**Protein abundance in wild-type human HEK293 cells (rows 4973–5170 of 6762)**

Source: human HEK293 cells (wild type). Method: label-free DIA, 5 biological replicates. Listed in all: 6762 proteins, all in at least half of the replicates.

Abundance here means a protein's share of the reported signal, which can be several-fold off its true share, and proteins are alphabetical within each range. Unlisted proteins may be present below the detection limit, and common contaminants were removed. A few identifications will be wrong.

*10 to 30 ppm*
gene_name	protein_name
ACAP2	Arf-GAP with coiled-coil, ANK repeat and PH domain-containing protein 2
ADA	Adenosine deaminase
ADAMTS1	A disintegrin and metalloproteinase with thrombospondin motifs 1
ALG14	UDP-N-acetylglucosamine transferase subunit ALG14
ANKMY2	Ankyrin repeat and MYND domain-containing protein 2
ANXA3	Annexin A3
ARFIP2	Arfaptin-2
ARL5B	ADP-ribosylation factor-like protein 5B
ASDURF	ASNSD1 upstream open reading frame protein
ASRGL1	Isoaspartyl peptidase/L-asparaginase
ATF2	Cyclic AMP-dependent transcription factor ATF-2
ATG101	Autophagy-related protein 101
ATG13	Autophagy-related protein 13
ATP2C1	Calcium-transporting ATPase type 2C member 1
ATP7B	Copper-transporting ATPase 2
ATRX	Transcriptional regulator ATRX
BCR	Breakpoint cluster region protein
BLOC1S3	Biogenesis of lysosome-related organelles complex 1 subunit 3
BOLA1	BolA-like protein 1
C1orf174	UPF0688 protein C1orf174
CANT1	Soluble calcium-activated nucleotidase 1
CASC3	Protein CASC3
CCDC186	Coiled-coil domain-containing protein 186
CCDC28A	Coiled-coil domain-containing protein 28A
CENPC	Centromere protein C
CENPK	Centromere protein K
CHMP6	Charged multivesicular body protein 6
COLEC12	Collectin-12
COMMD10	COMM domain-containing protein 10
COQ7	NADPH-dependent 3-demethoxyubiquinone 3-hydroxylase, mitochondrial
CORO1A	Coronin-1A
CRACD	Capping protein-inhibiting regulator of actin dynamics
CTDP1	RNA polymerase II subunit A C-terminal domain phosphatase
CYSTM1	Cysteine-rich and transmembrane domain-containing protein 1
DAG1	Dystroglycan 1
DCTN6	Dynactin subunit 6
DHRS13	Dehydrogenase/reductase SDR family member 13
DLG3	Disks large homolog 3
DMXL2	DmX-like protein 2
DNAJC6	Auxilin
DNMT3A	DNA (cytosine-5)-methyltransferase 3A
DPH7	Diphthine methyltransferase
DTNBP1	Dysbindin
DUS1L	tRNA-dihydrouridine(16/17) synthase [NAD(P)(+)]-like
EDEM3	ER degradation-enhancing alpha-mannosidase-like protein 3
EFNA5	Ephrin-A5
ERF	ETS domain-containing transcription factor ERF
ERLEC1	Endoplasmic reticulum lectin 1
ESCO2	N-acetyltransferase ESCO2
FAM120B	Constitutive coactivator of peroxisome proliferator-activated receptor gamma
FAM234B	Protein FAM234B
FARS2	Phenylalanine--tRNA ligase, mitochondrial
FBXO28	F-box only protein 28
FITM2	Acyl-coenzyme A diphosphatase FITM2
FKBP14	Peptidyl-prolyl cis-trans isomerase FKBP14
FKRP	Ribitol 5-phosphate transferase FKRP
FOXJ3	Forkhead box protein J3
FXN	Frataxin, mitochondrial
GALK2	N-acetylgalactosamine kinase
GALT	Galactose-1-phosphate uridylyltransferase
GHDC	GH3 domain-containing protein
GLCE	D-glucuronyl C5-epimerase
GLT8D1	Glycosyltransferase 8 domain-containing protein 1
GON7	EKC/KEOPS complex subunit GON7
GPN3	GPN-loop GTPase 3
GTF2E1	General transcription factor IIE subunit 1
GTPBP2	GTP-binding protein 2
H1-0	Histone H1.0
H6PD	GDH/6PGL endoplasmic bifunctional protein
HERC1	Probable E3 ubiquitin-protein ligase HERC1
HMMR	Hyaluronan mediated motility receptor
IGFBP2	Insulin-like growth factor-binding protein 2
INTS15	Integrator complex subunit 15
JAK1	Tyrosine-protein kinase JAK1
KBTBD11	Kelch repeat and BTB domain-containing protein 11
KCMF1	E3 ubiquitin-protein ligase KCMF1
KMT2A	Histone-lysine N-methyltransferase 2A
LACTB	Serine beta-lactamase-like protein LACTB, mitochondrial
LIG4	DNA ligase 4
LLGL2	LLGL scribble cell polarity complex component 2
LMO7	LIM domain only protein 7
LPGAT1	Acyl-CoA:lysophosphatidylglycerol acyltransferase 1
MACO1	Macoilin
MAD2L1BP	MAD2L1-binding protein
MAF1	Repressor of RNA polymerase III transcription MAF1 homolog
MAP3K7	Mitogen-activated protein kinase kinase kinase 7
MBTD1	MBT domain-containing protein 1
MBTPS2	Membrane-bound transcription factor site-2 protease
MED10	Mediator of RNA polymerase II transcription subunit 10
MED12	Mediator of RNA polymerase II transcription subunit 12
MED8	Mediator of RNA polymerase II transcription subunit 8
METTL9	Protein-L-histidine N-pros-methyltransferase
MEX3A	RNA-binding protein MEX3A
MICOS13	MICOS complex subunit MIC13
MIEF1	Mitochondrial dynamics protein MIEF1
MINK1	Misshapen-like kinase 1
MOB3A	MOB kinase activator 3A
MT2A/MT1G/MT1X	Metallothionein-2
MTMR3	Phosphatidylinositol-3,5-bisphosphate 3-phosphatase MTMR3
MTMR9	Myotubularin-related protein 9
MTX3	Metaxin-3
MVK	Mevalonate kinase
NAA30	N-alpha-acetyltransferase 30
NANP	N-acylneuraminate-9-phosphatase
NBDY	Negative regulator of P-body association
NBEA	Neurobeachin
NDUFAF5	Arginine-hydroxylase NDUFAF5, mitochondrial
NEDD4L	E3 ubiquitin-protein ligase NEDD4-like
NFIB	Nuclear factor 1 B-type
NFIC	Nuclear factor 1 C-type
NKAPD1	Uncharacterized protein NKAPD1
NMT2	Glycylpeptide N-tetradecanoyltransferase 2
NR2C2AP	Nuclear receptor 2C2-associated protein
NR2F6	Nuclear receptor subfamily 2 group F member 6
OIP5	Protein Mis18-beta
OSBPL1A	Oxysterol-binding protein-related protein 1
OSGEPL1	tRNA N6-adenosine threonylcarbamoyltransferase, mitochondrial
PACC1	Proton-activated chloride channel
PCBD1	Pterin-4-alpha-carbinolamine dehydratase
PDZD8	PDZ domain-containing protein 8
PGM2L1	Glucose 1,6-bisphosphate synthase
PHACTR4	Phosphatase and actin regulator 4
PKNOX1	Homeobox protein PKNOX1
PKP4	Plakophilin-4
PLEKHA1	Pleckstrin homology domain-containing family A member 1
POMT2	Protein O-mannosyl-transferase 2
POP5	Ribonuclease P/MRP protein subunit POP5
PPP1R13L	RelA-associated inhibitor
PPP2R5A	Serine/threonine-protein phosphatase 2A 56 kDa regulatory subunit alpha isoform
PRDM10	PR domain zinc finger protein 10
PRDM16	Histone-lysine N-methyltransferase PRDM16
PRDM2	PR domain zinc finger protein 2
PRKAB1	5'-AMP-activated protein kinase subunit beta-1
PRKCD	Protein kinase C delta type
PRKG1	cGMP-dependent protein kinase 1
PRR36	Proline-rich protein 36
PUS3	tRNA pseudouridine(38/39) synthase
RANBP10	Ran-binding protein 10
RCCD1	RCC1 domain-containing protein 1
RIPOR1	Rho family-interacting cell polarization regulator 1
RNF138	E3 ubiquitin-protein ligase RNF138
RPS6KA1	Ribosomal protein S6 kinase alpha-1
RSRC1	Serine/Arginine-related protein 53
SAC3D1	SAC3 domain-containing protein 1
SDHD	Succinate dehydrogenase [ubiquinone] cytochrome b small subunit, mitochondrial
SEC61G	Protein transport protein Sec61 subunit gamma
SENP2	Sentrin-specific protease 2
SEPTIN10	Septin-10
SFT2D2	Vesicle transport protein SFT2B
SH2D4A	SH2 domain-containing protein 4A
SHC1	SHC-transforming protein 1
SIL1	Nucleotide exchange factor SIL1
SIX1	Homeobox protein SIX1
SKA2	Spindle and kinetochore-associated protein 2
SLBP	Histone RNA hairpin-binding protein
SLC15A4	Solute carrier family 15 member 4
SLC25A17	Peroxisomal membrane protein PMP34
SLC4A7	Sodium bicarbonate cotransporter 3
SMG5	Nonsense-mediated mRNA decay factor SMG5
SNTB1	Beta-1-syntrophin
SPATS2	Spermatogenesis-associated serine-rich protein 2
SRBD1	S1 RNA-binding domain-containing protein 1
STBD1	Starch-binding domain-containing protein 1
STING1	Stimulator of interferon genes protein
STK38L	Serine/threonine-protein kinase 38-like
STX6	Syntaxin-6
SUMF1	Formylglycine-generating enzyme
SUV39H2	Histone-lysine N-methyltransferase SUV39H2
SVIP	Small VCP/p97-interacting protein
TAF8	Transcription initiation factor TFIID subunit 8
TAF9B	Transcription initiation factor TFIID subunit 9B
TAPT1	Transmembrane anterior posterior transformation protein 1 homolog
TASOR2	Protein TASOR 2
TDRD3	Tudor domain-containing protein 3
TERF2	Telomeric repeat-binding factor 2
THEM4	Acyl-coenzyme A thioesterase THEM4
TM7SF3	Transmembrane 7 superfamily member 3
TMED3	Transmembrane emp24 domain-containing protein 3
TMEM126A	Transmembrane protein 126A
TMEM132E	Transmembrane protein 132E
TNIK	TRAF2 and NCK-interacting protein kinase
TOP3A	DNA topoisomerase 3-alpha
TPD52L1	Tumor protein D53
TRAPPC10	Trafficking protein particle complex subunit 10
TRIM9	E3 ubiquitin-protein ligase TRIM9
TRMT11	tRNA (guanine(10)-N(2))-methyltransferase TRMT11
TTC14	Tetratricopeptide repeat protein 14
TXNL4A	Thioredoxin-like protein 4A
UACA	Uveal autoantigen with coiled-coil domains and ankyrin repeats
UCKL1	Uridine-cytidine kinase-like 1
VPS13A	Intermembrane lipid transfer protein VPS13A
VPS39	Vam6/Vps39-like protein
WNK2	Serine/threonine-protein kinase WNK2
ZC3H7A	Zinc finger CCCH domain-containing protein 7A
ZFYVE21	Zinc finger FYVE domain-containing protein 21
ZKSCAN8	Zinc finger protein with KRAB and SCAN domains 8
ZNF281	Zinc finger protein 281
ZNF384	Zinc finger protein 384